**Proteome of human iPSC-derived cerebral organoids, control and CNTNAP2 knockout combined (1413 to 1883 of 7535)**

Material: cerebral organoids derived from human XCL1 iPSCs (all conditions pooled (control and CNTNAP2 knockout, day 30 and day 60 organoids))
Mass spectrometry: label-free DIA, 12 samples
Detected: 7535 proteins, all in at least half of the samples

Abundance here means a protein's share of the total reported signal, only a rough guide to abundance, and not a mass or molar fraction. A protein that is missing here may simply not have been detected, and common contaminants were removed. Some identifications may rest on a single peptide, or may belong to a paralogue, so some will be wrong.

1413. MAP3K7 [98 ppm]
1414. GNA11 [98 ppm]
1415. BAZ1B [98 ppm]
1416. env [98 ppm]
1417. NANS [98 ppm]
1418. YKT6 [98 ppm]
1419. FADS2 [98 ppm]
1420. CNOT1 [97 ppm]
1421. PPIL1 [97 ppm]
1422. GPX4 [97 ppm]
1423. IWS1 [97 ppm]
1424. NUDT1 [97 ppm]
1425. GRB2 [97 ppm]
1426. TRMT112 [97 ppm]
1427. CTPS2 [97 ppm]
1428. RPA3 [97 ppm]
1429. EIF4E [97 ppm]
1430. RANGAP1 [97 ppm]
1431. FADS1 [97 ppm]
1432. CNPY4 [97 ppm]
1433. SRSF5 [97 ppm]
1434. ZC2HC1A [97 ppm]
1435. TRIM2 [97 ppm]
1436. THYN1 [96 ppm]
1437. APOO [96 ppm]
1438. GLUL [96 ppm]
1439. NDUFB10 [96 ppm]
1440. PPCS [96 ppm]
1441. GHITM [96 ppm]
1442. ZFPL1 [96 ppm]
1443. NDUFS1 [96 ppm]
1444. DYNLT1 [96 ppm]
1445. PDE6D [96 ppm]
1446. RAB18 [96 ppm]
1447. PGM2 [96 ppm]
1448. GALK1 [96 ppm]
1449. PDCD10 [96 ppm]
1450. CDH2 [96 ppm]
1451. MBOAT7 [95 ppm]
1452. CCAR1 [95 ppm]
1453. PPME1 [95 ppm]
1454. MACROD1 [95 ppm]
1455. EPB41 [95 ppm]
1456. SMARCD1 [95 ppm]
1457. PICALM [95 ppm]
1458. FUNDC2 [95 ppm]
1459. RTF1 [95 ppm]
1460. SART3 [95 ppm]
1461. RBM10 [95 ppm]
1462. MAGED2 [95 ppm]
1463. SUGP2 [94 ppm]
1464. VPS29 [94 ppm]
1465. EDC4 [94 ppm]
1466. EEF1E1 [94 ppm]
1467. DNAJC9 [94 ppm]
1468. GPD2 [94 ppm]
1469. ASAH1 [94 ppm]
1470. RBM3 [94 ppm]
1471. DRAP1 [94 ppm]
1472. NCK1 [94 ppm]
1473. CD47 [94 ppm]
1474. SEC11A [94 ppm]
1475. FMOD [93 ppm, found in 9 of 12]
1476. CSTF3 [93 ppm]
1477. HUWE1 [93 ppm]
1478. GSTK1 [93 ppm]
1479. WDR77 [93 ppm]
1480. POLD1 [93 ppm]
1481. CIAPIN1 [93 ppm]
1482. U2SURP [93 ppm]
1483. SRP72 [93 ppm]
1484. MTCH2 [93 ppm]
1485. RBM17 [93 ppm]
1486. CDC5L [93 ppm]
1487. NCOA5 [93 ppm]
1488. PLPBP [92 ppm]
1489. CLINT1 [92 ppm]
1490. RHEB [92 ppm]
1491. CORO1B [92 ppm]
1492. STAM [92 ppm]
1493. NDUFA12 [92 ppm]
1494. COPG2 [92 ppm]
1495. ZC3H6 [92 ppm, found in 11 of 12]
1496. LZIC [92 ppm]
1497. NEDD4L [92 ppm]
1498. EIF2A [92 ppm]
1499. ADNP [91 ppm]
1500. RECQL5 [91 ppm]
1501. NIPSNAP3A [91 ppm]
1502. GALM [91 ppm]
1503. CEP170 [91 ppm]
1504. GLG1 [91 ppm]
1505. ERG28 [91 ppm]
1506. EFHD2 [91 ppm]
1507. NHLRC2 [91 ppm]
1508. TRIM55 [91 ppm, found in 10 of 12]
1509. SF3B4 [91 ppm]
1510. TGA9 [91 ppm, found in 11 of 12]
1511. MTA1 [91 ppm]
1512. PDXK [91 ppm]
1513. KIF1A [90 ppm]
1514. DCTPP1 [90 ppm]
1515. PPID [90 ppm]
1516. MYO6 [90 ppm]
1517. SCAMP4 [90 ppm]
1518. POLR2B [90 ppm]
1519. HGS [90 ppm]
1520. NUDCD2 [90 ppm]
1521. NAA50 [90 ppm]
1522. USP39 [90 ppm]
1523. LAMTOR5 [90 ppm]
1524. GORASP2 [89 ppm]
1525. BPC6 [89 ppm]
1526. RAE1 [89 ppm]
1527. MRAS [89 ppm]
1528. SRP68 [89 ppm]
1529. GIT1 [89 ppm]
1530. CROCC [88 ppm]
1531. LSM8 [88 ppm]
1532. THUMPD1 [88 ppm]
1533. DNAJA3 [88 ppm]
1534. HDDC2 [88 ppm]
1535. TMX4 [88 ppm]
1536. KPNA1 [88 ppm]
1537. PAK1 [88 ppm]
1538. SLC1A3 [88 ppm]
1539. TYMS [87 ppm]
1540. MANF [87 ppm]
1541. PPP2R5E [87 ppm]
1542. GBF1 [87 ppm]
1543. NUCB1 [87 ppm]
1544. RABL6 [87 ppm]
1545. ATP5MF [87 ppm]
1546. IFT27 [87 ppm]
1547. ABAT [87 ppm]
1548. IST1 [87 ppm]
1549. SRM [87 ppm]
1550. ATP1A2 [87 ppm]
1551. CSNK2A1 [87 ppm]
1552. TBCD [87 ppm]
1553. HIBADH [87 ppm]
1554. ELAVL3 [86 ppm]
1555. PRPSAP2 [86 ppm]
1556. NDUFS2 [86 ppm]
1557. VPS45 [86 ppm]
1558. GAR1 [86 ppm]
1559. PDS5A [86 ppm]
1560. RBBP7 [86 ppm]
1561. NIT1 [86 ppm]
1562. UBA6 [86 ppm]
1563. WDPCP [86 ppm, found in 9 of 12]
1564. CCS [86 ppm]
1565. DDX21 [86 ppm]
1566. ARL2BP [86 ppm]
1567. AP3D1 [85 ppm]
1568. DCC [85 ppm]
1569. AK4 [85 ppm]
1570. ZPR1 [85 ppm]
1571. MOGS [85 ppm]
1572. SGPL1 [85 ppm]
1573. UBL5 [85 ppm]
1574. CLPP [85 ppm]
1575. ADD3 [85 ppm]
1576. LUC7L3 [85 ppm]
1577. SMS [85 ppm]
1578. SRSF11 [85 ppm]
1579. NA [85 ppm, found in 8 of 12]
1580. MAP1A [84 ppm]
1581. MAPK3 [84 ppm]
1582. PRAF2 [84 ppm]
1583. RER1 [84 ppm]
1584. PDS5B [84 ppm]
1585. PJA1 [84 ppm]
1586. LIMD2 [84 ppm]
1587. PRPF6 [84 ppm]
1588. RBX1 [84 ppm]
1589. LYPLA2 [84 ppm]
1590. COPG1 [84 ppm]
1591. CRBN [84 ppm]
1592. DAG1 [84 ppm]
1593. BTBD17 [84 ppm]
1594. UBE2O [84 ppm]
1595. SNRPE [83 ppm]
1596. AGK [83 ppm]
1597. ALDH1B1 [83 ppm]
1598. ARF6 [83 ppm]
1599. JAM3 [83 ppm]
1600. RAD21 [83 ppm]
1601. CSK [83 ppm]
1602. SUCLG1 [83 ppm]
1603. WNK2 [83 ppm]
1604. SNAP91 [83 ppm]
1605. SNW1 [83 ppm]
1606. TNKS1BP1 [83 ppm]
1607. PITPNA [82 ppm]
1608. NAA15 [82 ppm]
1609. HEBP1 [82 ppm]
1610. NUP35 [82 ppm]
1611. DIRAS1 [82 ppm]
1612. NQO2 [82 ppm]
1613. SNX5 [82 ppm]
1614. NIF3L1 [82 ppm]
1615. HMGN1 [82 ppm]
1616. ACIN1 [82 ppm]
1617. USP9X [82 ppm]
1618. PRKAA1 [82 ppm]
1619. ATP6V1H [81 ppm]
1620. ABHD10 [81 ppm]
1621. PREP [81 ppm]
1622. ANXA1 [81 ppm]
1623. CDV3 [81 ppm]
1624. CMPK1 [81 ppm]
1625. TSFM [81 ppm]
1626. CFL2 [81 ppm]
1627. CMBL [81 ppm]
1628. CAPG [81 ppm]
1629. PRCP [81 ppm]
1630. NXN [81 ppm]
1631. EPM2AIP1 [80 ppm]
1632. NRM [80 ppm]
1633. ZC3HAV1L [80 ppm]
1634. ATP5MK [80 ppm]
1635. TM9SF4 [80 ppm]
1636. TAX1BP3 [80 ppm]
1637. HEXB [80 ppm]
1638. ACYP1 [80 ppm]
1639. PACSIN2 [80 ppm]
1640. PPP6R3 [79 ppm]
1641. CSNK2A2 [79 ppm]
1642. GLYR1 [79 ppm]
1643. ZCCHC3 [79 ppm]
1644. PAIP1 [79 ppm]
1645. PYM1 [79 ppm]
1646. GNAI1 [79 ppm]
1647. PRRC2C [79 ppm]
1648. PYCR2 [79 ppm]
1649. HARS1 [79 ppm]
1650. HSBP1 [79 ppm]
1651. CASK [79 ppm]
1652. FKBP8 [79 ppm]
1653. CCDC83 [79 ppm, found in 11 of 12]
1654. SEC63 [78 ppm]
1655. VAMP5 [78 ppm]
1656. SNX6 [78 ppm]
1657. DNM1L [78 ppm]
1658. DCXR [78 ppm]
1659. TOMM20 [78 ppm]
1660. TMEM43 [78 ppm]
1661. TCERG1 [78 ppm]
1662. SNX12 [78 ppm]
1663. LIN7C [78 ppm]
1664. ZNF638 [78 ppm]
1665. PEG10 [78 ppm]
1666. MICAL1 [77 ppm]
1667. CHMP1A [77 ppm]
1668. HDHD5 [77 ppm]
1669. FKBP15 [77 ppm]
1670. DKC1 [77 ppm]
1671. MACF1 [77 ppm]
1672. COX6C [77 ppm]
1673. TRIR [77 ppm]
1674. DHX38 [77 ppm]
1675. LONP1 [77 ppm]
1676. CPSF1 [77 ppm]
1677. RPS4Y1 [76 ppm]
1678. HSDL2 [76 ppm]
1679. PMVK [76 ppm]
1680. SMC2 [76 ppm]
1681. RECQL [76 ppm]
1682. DCTN4 [76 ppm]
1683. PRPF40A [76 ppm]
1684. CDK1 [76 ppm]
1685. ELAVL2 [76 ppm]
1686. SOX2 [76 ppm]
1687. SERPINB6 [76 ppm]
1688. CCDC6 [76 ppm]
1689. SH3GLB1 [76 ppm]
1690. CNTN1 [76 ppm]
1691. ASPH [76 ppm]
1692. P4HA2 [76 ppm]
1693. ALDH16A1 [76 ppm]
1694. DTYMK [75 ppm]
1695. KPNA3 [75 ppm]
1696. GLB1 [75 ppm]
1697. PANK4 [75 ppm]
1698. NDUFB9 [75 ppm]
1699. FTO [75 ppm]
1700. RAB13 [75 ppm]
1701. ARFGAP1 [75 ppm]
1702. DIABLO [75 ppm]
1703. FYCO1 [75 ppm]
1704. NUDT16 [75 ppm]
1705. UFL1 [75 ppm]
1706. CSDE1 [75 ppm]
1707. ARSA [75 ppm]
1708. UBXN7 [75 ppm]
1709. RDH11 [75 ppm]
1710. MPI [75 ppm]
1711. NAPRT [75 ppm]
1712. HSPA4L [74 ppm]
1713. KLC4 [74 ppm]
1714. GABARAPL2 [74 ppm]
1715. DFFA [74 ppm]
1716. ETHE1 [74 ppm]
1717. PPP4R3A [74 ppm]
1718. UBA5 [74 ppm]
1719. PUM1 [74 ppm]
1720. NEDD8 [74 ppm]
1721. CHMP1B [74 ppm]
1722. SH3GL1 [74 ppm]
1723. AGFG1 [74 ppm]
1724. TOLLIP [74 ppm]
1725. OARD1 [74 ppm]
1726. CLASP2 [74 ppm]
1727. WDR61 [74 ppm]
1728. DUT [73 ppm]
1729. PPIH [73 ppm]
1730. PRPF38A [73 ppm]
1731. TSG101 [73 ppm]
1732. PCYT2 [73 ppm]
1733. BSCL2 [73 ppm]
1734. PLCD1 [73 ppm]
1735. IDH3A [73 ppm]
1736. SCFD1 [73 ppm]
1737. PUDP [73 ppm]
1738. DUSP3 [73 ppm]
1739. CYFIP1 [73 ppm]
1740. ATP6V0D1 [73 ppm]
1741. UBE2D2 [73 ppm]
1742. PDCD4 [73 ppm]
1743. NOVA2 [73 ppm]
1744. MTCH1 [73 ppm]
1745. CLASP1 [73 ppm]
1746. CYB5A [72 ppm]
1747. CTH [72 ppm]
1748. RAVER1 [72 ppm]
1749. ATAD1 [72 ppm]
1750. PLOD3 [72 ppm]
1751. PHF6 [72 ppm]
1752. VRK1 [72 ppm]
1753. SUCLA2 [72 ppm]
1754. RAB8B [72 ppm]
1755. NACC1 [72 ppm]
1756. NCK2 [72 ppm]
1757. CHORDC1 [72 ppm]
1758. UQCRB [72 ppm]
1759. CRK [72 ppm]
1760. SMC4 [72 ppm]
1761. SLTM [72 ppm]
1762. APOE [72 ppm]
1763. WDR43 [72 ppm]
1764. TLN2 [72 ppm]
1765. GTF3C5 [72 ppm]
1766. SRR [72 ppm]
1767. CYP51A1 [72 ppm]
1768. NPTN [71 ppm]
1769. ANXA7 [71 ppm]
1770. NDUFAF2 [71 ppm]
1771. OLFML3 [71 ppm, found in 8 of 12]
1772. SUMO2 [71 ppm]
1773. CNN2 [71 ppm]
1774. NADK2 [71 ppm]
1775. NDUFA13 [71 ppm]
1776. YIF1A [71 ppm]
1777. NUP155 [71 ppm]
1778. GSK3B [71 ppm]
1779. UBQLN2 [71 ppm]
1780. ATP5ME [71 ppm]
1781. ADSL [71 ppm]
1782. TNPO1 [70 ppm]
1783. PDCD6 [70 ppm]
1784. GSTA4 [70 ppm]
1785. CTSC [70 ppm]
1786. TMEM35A [70 ppm]
1787. RPRD1A [70 ppm]
1788. ENPP1 [70 ppm]
1789. JAGN1 [70 ppm]
1790. HSD17B7 [70 ppm]
1791. TERF2IP [70 ppm]
1792. CCDC134 [70 ppm]
1793. LRP1 [70 ppm]
1794. GPHN [70 ppm]
1795. FAHD1 [70 ppm]
1796. YLPM1 [69 ppm]
1797. NUDT11 [69 ppm]
1798. PEPD [69 ppm]
1799. CHMP2A [69 ppm]
1800. SAMM50 [69 ppm]
1801. MFAP1 [69 ppm]
1802. TPP2 [69 ppm]
1803. IGSF3 [69 ppm]
1804. KDM3B [69 ppm]
1805. DNAJC8 [69 ppm]
1806. ZC3H18 [69 ppm]
1807. CREBZF [69 ppm, found in 8 of 12]
1808. S100A6 [69 ppm]
1809. MLLT11 [69 ppm]
1810. APPL1 [69 ppm]
1811. LAMP2 [69 ppm]
1812. NUP98 [69 ppm]
1813. CNOT2 [69 ppm]
1814. NUP205 [68 ppm]
1815. RSPRY1 [68 ppm]
1816. CDK5 [68 ppm]
1817. STUB1 [68 ppm]
1818. ADK [68 ppm]
1819. RAB23 [68 ppm]
1820. NME2 [68 ppm]
1821. HIBCH [68 ppm]
1822. METTL3 [68 ppm]
1823. SLC25A22 [68 ppm]
1824. FRG1 [68 ppm]
1825. TXNL4A [68 ppm]
1826. PGAM5 [68 ppm]
1827. PLXNB2 [68 ppm]
1828. PEF1 [68 ppm]
1829. CTBP2 [68 ppm]
1830. CHAMP1 [68 ppm]
1831. OFD1 [67 ppm]
1832. SEC13 [67 ppm]
1833. PGM5 [67 ppm, found in 11 of 12]
1834. DENR [67 ppm]
1835. METAP1 [67 ppm]
1836. TBC1D17 [67 ppm]
1837. CCDC25 [67 ppm]
1838. TMCO1 [67 ppm]
1839. TIAL1 [67 ppm]
1840. PRR36 [67 ppm]
1841. XPO7 [67 ppm]
1842. ADI1 [67 ppm]
1843. LEMD2 [67 ppm]
1844. GTPBP4 [67 ppm]
1845. RALB [67 ppm]
1846. MSH3 [66 ppm]
1847. RSRC2 [66 ppm]
1848. TOMM34 [66 ppm]
1849. SLC27A1 [66 ppm]
1850. CADM3 [66 ppm]
1851. MTOR [66 ppm]
1852. MRPL12 [66 ppm]
1853. BAG2 [66 ppm]
1854. CNTN2 [66 ppm]
1855. NLN [66 ppm]
1856. ABRAXAS2 [66 ppm]
1857. BCCIP [66 ppm]
1858. GPSM1 [66 ppm]
1859. PPM1A [66 ppm]
1860. DDX3Y [66 ppm]
1861. LAMB2 [66 ppm]
1862. GFUS [65 ppm]
1863. DNPEP [65 ppm]
1864. AP1G1 [65 ppm]
1865. MRTO4 [65 ppm]
1866. SF3B5 [65 ppm]
1867. KTN1 [65 ppm]
1868. RFC4 [65 ppm]
1869. OGFR [65 ppm]
1870. BAG6 [65 ppm]
1871. NDUFS7 [65 ppm]
1872. MAP2K2 [65 ppm]
1873. COL15A1 [65 ppm, found in 10 of 12]
1874. HMGN5 [65 ppm]
1875. NUDCD1 [65 ppm]
1876. TWF2 [65 ppm]
1877. KLC2 [65 ppm]
1878. RAB2B [65 ppm]
1879. ATG4B [65 ppm]
1880. NAGK [65 ppm]
1881. SRSF10 [65 ppm]
1882. XPO5 [65 ppm]
1883. DDRGK1 [64 ppm]